# ZMO1547, Transcriptional regulator, TetR family in Zymomonas mobilis

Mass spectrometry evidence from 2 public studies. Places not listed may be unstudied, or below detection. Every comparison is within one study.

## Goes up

• aerobic vs anaerobic growth, rich medium, growth phase — Zymomonas mobilis ZM4 cells grown in rich medium with glucose — 2× (n=3)
• aerobic vs anaerobic growth, rich medium, stationary phase — Zymomonas mobilis ZM4 cells grown in rich medium with glucose — 1.7× (n=3)
• 0.6 M ethanol vs untreated minimal medium — Zymomonas mobilis ZM4 cultures grown anaerobically — 1.6× (n=3)
• 0.8 M ethanol vs untreated minimal medium — Zymomonas mobilis ZM4 cultures grown anaerobically — 1.7× (n=3)
• 0.1 M isobutanol vs untreated minimal medium — Zymomonas mobilis ZM4 cultures grown anaerobically — 3.3× (n=4)
• 0.15 M isobutanol vs untreated minimal medium — Zymomonas mobilis ZM4 cultures grown anaerobically — 5× (n=4)